**Proteome of the olfactory bulb in 12-week-old wild-type mice [1-232 of 2787]**

Olfactory bulbs were taken from adult wild-type mice and profiled by data-independent mass spectrometry. They serve as controls in a study of mice lacking PITHD1, a PITH-domain protein associated with the proteasome, which was investigated for its role in maintaining the olfactory bulb's molecular makeup. The bulb is the first relay of the smell pathway, where sensory neuron axons from the nose synapse onto bulb neurons.

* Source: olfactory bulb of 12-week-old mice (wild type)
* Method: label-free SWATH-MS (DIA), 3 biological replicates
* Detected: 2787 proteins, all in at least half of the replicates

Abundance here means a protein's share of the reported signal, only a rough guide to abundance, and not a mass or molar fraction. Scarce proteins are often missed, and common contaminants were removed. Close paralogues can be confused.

| symbol | name | abundance (%) |
| --- | --- | --- |
| Atp5f1b | ATP synthase F(1) complex catalytic subunit beta, mitochondrial | 2.2 |
| Tuba1a | Tubulin alpha-1A chain | 1.7 |
| Atp5f1a | ATP synthase F(1) complex subunit alpha, mitochondrial | 1.6 |
| Ckb | Creatine kinase B-type | 1.5 |
| Ppia | Peptidyl-prolyl cis-trans isomerase A | 1.1 |
| Pkm | Pyruvate kinase PKM | 1.1 |
| Dpysl2 | Dihydropyrimidinase-related protein 2 | 1.1 |
| Eno1 | Alpha-enolase | 0.93 |
| Mdh2 | Malate dehydrogenase, mitochondrial | 0.9 |
| H4c1 | Histone H4 | 0.86 |
| Hspa8 | Heat shock cognate 71 kDa protein | 0.78 |
| Cltc | Clathrin heavy chain | 0.78 |
| Aco2 | Aconitate hydratase, mitochondrial | 0.71 |
| Got2 | Aspartate aminotransferase, mitochondrial | 0.67 |
| Acta2 | Actin, aortic smooth muscle | 0.58 |
| Ldhb | L-lactate dehydrogenase B chain | 0.58 |
| Glud1 | Glutamate dehydrogenase 1, mitochondrial | 0.58 |
| Tubb4a | Tubulin beta-4A chain | 0.56 |
| Mdh1 | Malate dehydrogenase, cytoplasmic | 0.54 |
| Stxbp1 | Syntaxin-binding protein 1 | 0.53 |
| Eno2 | Gamma-enolase | 0.5 |
| Got1 | Aspartate aminotransferase, cytoplasmic | 0.48 |
| Atp6v1a | V-type proton ATPase catalytic subunit A | 0.46 |
| Gdi1 | Rab GDP dissociation inhibitor alpha | 0.46 |
| Omp | Olfactory marker protein | 0.45 |
| Nsf | Vesicle-fusing ATPase | 0.42 |
| Gpi | Glucose-6-phosphate isomerase | 0.41 |
| Atp6v1b2 | V-type proton ATPase subunit B, brain isoform | 0.39 |
| Atp1b1 | Sodium/potassium-transporting ATPase subunit beta-1 | 0.38 |
| Idh3a | Isocitrate dehydrogenase | 0.37 |
| Pgk1 | Phosphoglycerate kinase 1 | 0.36 |
| Aldoa | Fructose-bisphosphate aldolase (EC 4.1.2.13) | 0.36 |
| Vdac1 | Non-selective voltage-gated ion channel VDAC1 | 0.35 |
| Tubb3 | Tubulin beta-3 chain | 0.35 |
| Ywhae | 14-3-3 protein epsilon | 0.35 |
| Uba1 | Ubiquitin-like modifier-activating enzyme 1 | 0.34 |
| Hk1 | Hexokinase-1 | 0.34 |
| Ywhaz | 14-3-3 protein zeta/delta | 0.33 |
| Syn1 | Synapsin-1 | 0.33 |
| Ndufs1 | NADH-ubiquinone oxidoreductase 75 kDa subunit, mitochondrial | 0.32 |
| Atp1a1 | Sodium/potassium-transporting ATPase subunit alpha-1 | 0.32 |
| Pdhb | Pyruvate dehydrogenase E1 component subunit beta, mitochondrial | 0.32 |
| Atp1a3 | Sodium/potassium-transporting ATPase subunit alpha | 0.32 |
| Aldoc | Fructose-bisphosphate aldolase C | 0.32 |
| Sptbn1 | Spectrin beta chain, non-erythrocytic 1 | 0.31 |
| Hsp90ab1 | Heat shock protein HSP 90-beta | 0.31 |
| Calm3 | Calmodulin-3 | 0.3 |
| Hnrnpa2b1 | Heterogeneous nuclear ribonucleoproteins A2/B1 | 0.3 |
| Hspd1 | 60 kDa heat shock protein, mitochondrial | 0.3 |
| Vim | Vimentin | 0.29 |
| Actg1 | Actin, cytoplasmic 2 | 0.29 |
| Gnao1 | Guanine nucleotide-binding protein G(o) subunit alpha | 0.29 |
| Prdx2 | Peroxiredoxin-2 | 0.28 |
| Hsp90aa1 | Heat shock protein HSP 90-alpha | 0.28 |
| Uqcrc2 | Cytochrome b-c1 complex subunit 2, mitochondrial | 0.26 |
| Calb2 | Calretinin | 0.26 |
| Glul | Glutamine synthetase | 0.26 |
| Map1a | Microtubule-associated protein 1A | 0.26 |
| Atp5po | ATP synthase peripheral stalk subunit OSCP, mitochondrial | 0.26 |
| Syt1 | Synaptotagmin-1 | 0.25 |
| Vcp | Transitional endoplasmic reticulum ATPase | 0.24 |
| Creg1 | Protein CREG1 | 0.23 |
| Dpysl3 | Dihydropyrimidinase-related protein 3 | 0.23 |
| Pdha1 | Pyruvate dehydrogenase E1 component subunit alpha, somatic form, mitochondrial | 0.23 |
| Basp1 | Brain acid soluble protein 1 | 0.23 |
| Ap2b1 | AP-2 complex subunit beta | 0.23 |
| Vdac2 | Outer mitochondrial membrane protein porin 2 (Voltage-dependent anion-selective channel protein 2) | 0.23 |
| Gfap | Glial fibrillary acidic protein | 0.23 |
| Map1b | Microtubule-associated protein 1B | 0.22 |
| Ak1 | Adenylate kinase isoenzyme 1 | 0.22 |
| Uqcrc1 | Cytochrome b-c1 complex subunit 1, mitochondrial | 0.22 |
| Ncdn | Neurochondrin | 0.22 |
| Pgam1 | Phosphoglycerate mutase 1 | 0.22 |
| Dld | Dihydrolipoyl dehydrogenase, mitochondrial | 0.21 |
| Ldha | L-lactate dehydrogenase (EC 1.1.1.27) | 0.21 |
| Cox5b-ps | Cytochrome c oxidase polypeptide Vb (Cytochrome c oxidase subunit 5B, mitochondrial) | 0.21 |
| Camk2a | Calcium/calmodulin-dependent protein kinase type II subunit alpha | 0.21 |
| Ckmt1 | Creatine kinase U-type, mitochondrial | 0.21 |
| Slc1a3 | Excitatory amino acid transporter 1 | 0.2 |
| Ca2 | Carbonic anhydrase 2 | 0.2 |
| Ppp2r1a | Serine/threonine-protein phosphatase 2A 65 kDa regulatory subunit A alpha isoform | 0.2 |
| Mtco2 | Cytochrome c oxidase subunit 2 | 0.2 |
| Plp1 | Myelin proteolipid protein | 0.2 |
| Ywhag | 14-3-3 protein gamma | 0.2 |
| Fscn1 | Fascin | 0.2 |
| Tpi1 | Triosephosphate isomerase | 0.2 |
| Hnrnpa3 | Heterogeneous nuclear ribonucleoprotein A3 | 0.19 |
| Hspa5 | Endoplasmic reticulum chaperone BiP | 0.19 |
| Cox5a | Cytochrome c oxidase subunit 5A, mitochondrial | 0.19 |
| Sucla2 | Succinate--CoA ligase [ADP-forming] subunit beta, mitochondrial | 0.19 |
| Slc25a5 | ADP/ATP translocase 2 | 0.18 |
| Snap25 | Synaptosomal-associated protein 25 | 0.18 |
| Atp1a2 | Sodium/potassium-transporting ATPase subunit alpha-2 | 0.18 |
| Gpd2 | Glycerol-3-phosphate dehydrogenase, mitochondrial | 0.18 |
| Atp6v0a1 | V-type proton ATPase subunit a | 0.18 |
| Eef2 | Elongation factor 2 | 0.18 |
| Tubb6 | Tubulin beta-6 chain | 0.18 |
| Slc25a12 | Electrogenic aspartate/glutamate antiporter SLC25A12, mitochondrial | 0.17 |
| Gda | Guanine deaminase | 0.17 |
| Tkt | Transketolase | 0.17 |
| Gdi2 | Rab GDP dissociation inhibitor beta | 0.17 |
| Pfn1 | Profilin-1 | 0.17 |
| Syn2 | Synapsin-2 | 0.17 |
| Dpysl5 | Dihydropyrimidinase-related protein 5 | 0.17 |
| Cnp | 2',3'-cyclic-nucleotide 3'-phosphodiesterase | 0.16 |
| Prdx5 | Peroxiredoxin-5 (EC 1.11.1.24) | 0.16 |
| Abat | 4-aminobutyrate aminotransferase, mitochondrial | 0.16 |
| Stx1b | Syntaxin-1B | 0.16 |
| Map2 | Microtubule-associated protein 2 | 0.16 |
| Aldh2 | Aldehyde dehydrogenase, mitochondrial | 0.16 |
| Oxct1 | Succinyl-CoA:3-ketoacid coenzyme A transferase 1, mitochondrial | 0.16 |
| Dlat | Dihydrolipoyllysine-residue acetyltransferase component of pyruvate dehydrogenase complex, mitochondrial | 0.16 |
| Cox4i1 | Cytochrome c oxidase subunit 4 isoform 1, mitochondrial | 0.16 |
| Tubb5 | Tubulin beta-5 chain | 0.16 |
| Idh3b | Isocitrate dehydrogenase | 0.15 |
| Ncl | Nucleolin | 0.15 |
| Prdx6 | Peroxiredoxin-6 (EC 1.11.1.27) | 0.15 |
| Eef1a1 | Elongation factor 1-alpha 1 | 0.15 |
| Snap91 | Clathrin coat assembly protein AP180 | 0.15 |
| Npepps | Puromycin-sensitive aminopeptidase | 0.15 |
| Dbi | Acyl-CoA-binding protein (Diazepam binding inhibitor, splice form 1b) | 0.15 |
| Hadha | Trifunctional enzyme subunit alpha, mitochondrial | 0.14 |
| Matr3 | Matrin-3 | 0.14 |
| Amph | Amphiphysin | 0.14 |
| Cand1 | Cullin-associated NEDD8-dissociated protein 1 | 0.14 |
| Napb | Beta-soluble NSF attachment protein | 0.14 |
| Cct8 | T-complex protein 1 subunit theta | 0.14 |
| Tufm | Elongation factor Tu, mitochondrial | 0.14 |
| Ywhah | 14-3-3 protein eta | 0.14 |
| Atp5f1d | ATP synthase F(1) complex subunit delta, mitochondrial | 0.13 |
| Actr2 | Actin-related protein 2 | 0.13 |
| Pacsin1 | Protein kinase C and casein kinase substrate in neurons protein 1 | 0.13 |
| Ube2n | Ubiquitin-conjugating enzyme E2 N | 0.13 |
| Phb1 | Prohibitin 1 | 0.13 |
| Ankfy1 | Rabankyrin-5 | 0.13 |
| Calr | Calreticulin | 0.13 |
| Anxa5 | Annexin A5 | 0.13 |
| Dync1h1 | Cytoplasmic dynein 1 heavy chain 1 | 0.13 |
| Hspa4 | Heat shock 70 kDa protein 4 | 0.13 |
| Gapdh | Glyceraldehyde-3-phosphate dehydrogenase | 0.13 |
| Atp6v0d1 | V-type proton ATPase subunit d 1 | 0.13 |
| Acat1 | Acetyl-CoA acetyltransferase, mitochondrial | 0.13 |
| Gstp1 | Glutathione S-transferase P 1 | 0.13 |
| Atp5me | ATP synthase F(0) complex subunit e, mitochondrial | 0.13 |
| Sod1 | Superoxide dismutase [Cu-Zn] | 0.13 |
| Pfkm | ATP-dependent 6-phosphofructokinase, muscle type | 0.13 |
| Ywhaq | 14-3-3 protein theta | 0.13 |
| Ndufs3 | NADH dehydrogenase [ubiquinone] iron-sulfur protein 3, mitochondrial | 0.12 |
| Cs | Citrate synthase, mitochondrial | 0.12 |
| Atp6v1h | V-type proton ATPase subunit H | 0.12 |
| Arhgdia | Rho GDP-dissociation inhibitor 1 | 0.12 |
| Hsp90b1 | Endoplasmin | 0.12 |
| Phb2 | Prohibitin-2 | 0.12 |
| Fh | Fumarate hydratase, mitochondrial | 0.12 |
| Stip1 | Stress-induced-phosphoprotein 1 | 0.12 |
| Ndufa10 | NADH dehydrogenase [ubiquinone] 1 alpha subcomplex subunit 10, mitochondrial | 0.12 |
| Uchl1 | Ubiquitin carboxyl-terminal hydrolase isozyme L1 | 0.12 |
| Hnrnpu | Heterogeneous nuclear ribonucleoprotein U | 0.12 |
| Aldh5a1 | Succinate-semialdehyde dehydrogenase, mitochondrial | 0.12 |
| Prdx1 | Peroxiredoxin-1 | 0.12 |
| Atp5j2 | ATP synthase membrane subunit f (ATP synthase subunit f, mitochondrial) | 0.12 |
| Hnrnpa1 | Heterogeneous nuclear ribonucleoprotein A1 | 0.12 |
| Snca | Alpha-synuclein | 0.12 |
| Tf | Serotransferrin | 0.12 |
| Atp5c1 | ATP synthase subunit gamma | 0.12 |
| Dctn2 | Dynactin subunit 2 | 0.12 |
| Hnrnpl | Heterogeneous nuclear ribonucleoprotein L | 0.12 |
| Ndufs2 | NADH dehydrogenase [ubiquinone] iron-sulfur protein 2, mitochondrial | 0.12 |
| Ppa1 | Inorganic pyrophosphatase | 0.12 |
| Pdia3 | Protein disulfide-isomerase A3 | 0.11 |
| Cpne6 | Copine-6 | 0.11 |
| Atp6v1e1 | V-type proton ATPase subunit E 1 | 0.11 |
| Atp5pd | ATP synthase peripheral stalk subunit d, mitochondrial | 0.11 |
| Cct2 | T-complex protein 1 subunit beta | 0.11 |
| Tcp1 | T-complex protein 1 subunit alpha | 0.11 |
| Ran | GTP-binding nuclear protein Ran | 0.11 |
| Prdx3 | Thioredoxin-dependent peroxide reductase, mitochondrial | 0.11 |
| Ndufv2 | NADH dehydrogenase [ubiquinone] flavoprotein 2, mitochondrial | 0.11 |
| Pcx | Pyruvate carboxylase (EC 6.4.1.1) | 0.11 |
| Nefl | Neurofilament light polypeptide | 0.11 |
| Slc25a3 | Solute carrier family 25 member 3 | 0.11 |
| Hspa9 | Stress-70 protein, mitochondrial | 0.11 |
| Tnr | Tenascin-R | 0.11 |
| Sdha | Succinate dehydrogenase [ubiquinone] flavoprotein subunit, mitochondrial | 0.11 |
| Map6 | Microtubule-associated protein 6 | 0.11 |
| Usp5 | Ubiquitin carboxyl-terminal hydrolase (EC 3.4.19.12) | 0.11 |
| Actr3 | Actin-related protein 3 | 0.11 |
| Pebp1 | Phosphatidylethanolamine-binding protein 1 | 0.11 |
| Sv2a | Synaptic vesicle glycoprotein 2A | 0.11 |
| Cct3 | T-complex protein 1 subunit gamma | 0.11 |
| Psap | Prosaposin | 0.1 |
| Tuba4a | Tubulin alpha chain | 0.1 |
| Ap2a2 | AP-2 complex subunit alpha-2 | 0.1 |
| Hnrnpd | Heterogeneous nuclear ribonucleoprotein D0 | 0.1 |
| Bdh1 | D-beta-hydroxybutyrate dehydrogenase, mitochondrial | 0.1 |
| Cntn1 | Contactin-1 | 0.1 |
| Pfkp | ATP-dependent 6-phosphofructokinase (ATP-PFK) (Phosphofructokinase) (EC 2.7.1.11) (Phosphohexokinase) | 0.099 |
| Acot7 | Cytosolic acyl coenzyme A thioester hydrolase | 0.099 |
| Ogdh | 2-oxoglutarate dehydrogenase complex component E1 | 0.098 |
| Ndrg2 | Protein NDRG2 | 0.098 |
| Dstn | Destrin | 0.096 |
| Ap2a1 | AP-2 complex subunit alpha-1 | 0.096 |
| Mpp2 | MAGUK p55 subfamily member 2 | 0.096 |
| Slc25a4 | ADP/ATP translocase 1 | 0.096 |
| Sh3gl2 | Endophilin-A1 | 0.096 |
| Pdxk | Pyridoxal kinase | 0.095 |
| Ogdhl | Ogdhl protein (Oxoglutarate dehydrogenase-like) | 0.095 |
| Cmpk1 | UMP-CMP kinase | 0.095 |
| Hint1 | Adenosine 5'-monophosphoramidase HINT1 | 0.094 |
| Ndufa9 | NADH dehydrogenase [ubiquinone] 1 alpha subcomplex subunit 9, mitochondrial | 0.094 |
| Uqcrfs1 | Cytochrome b-c1 complex subunit Rieske, mitochondrial | 0.094 |
| Gnb1 | Guanine nucleotide-binding protein G(I)/G(S)/G(T) subunit beta-1 | 0.094 |
| Eef1a2 | Elongation factor 1-alpha 2 | 0.094 |
| Ppp3ca | Protein phosphatase 3 catalytic subunit alpha | 0.093 |
| Ndufv1 | NADH dehydrogenase [ubiquinone] flavoprotein 1, mitochondrial (EC 7.1.1.2) | 0.092 |
| Cox6b1 | Cytochrome c oxidase subunit 6B1 | 0.092 |
| Fasn | Fatty acid synthase | 0.091 |
| Rtn4 | Reticulon-4 | 0.091 |
| Cfl1 | Cofilin, non-muscle isoform (Cofilin-1) | 0.09 |
| Rack1 | Small ribosomal subunit protein RACK1 | 0.089 |
| Kpnb1 | Importin subunit beta-1 | 0.089 |
| Sod2 | Superoxide dismutase [Mn], mitochondrial | 0.088 |
| Ptprz1 | Receptor-type tyrosine-protein phosphatase zeta | 0.088 |
| Camk2b | Calcium/calmodulin-dependent protein kinase type II subunit beta | 0.087 |
| Add2 | Beta-adducin | 0.086 |
| Sdhb | Succinate dehydrogenase [ubiquinone] iron-sulfur subunit, mitochondrial | 0.086 |
| H1-1 | Histone H1.1 | 0.086 |
| Vsnl1 | Visinin-like protein 1 | 0.086 |
| Fgg | Fibrinogen gamma chain | 0.086 |
| Gls | Glutaminase kidney isoform, mitochondrial | 0.086 |
| Gstm1 | Glutathione S-transferase Mu 1 | 0.086 |
| Ptms | Parathymosin | 0.085 |

Blood contributes noticeably: both hemoglobin chains and albumin are near the top. Olfactory marker protein, which reaches the bulb in sensory neuron axons, ranks highly, alongside neuronal energy and synaptic proteins such as the brain creatine kinase, gamma-enolase, synapsin-1 and the neuronal sodium/potassium pump subunit alpha-3.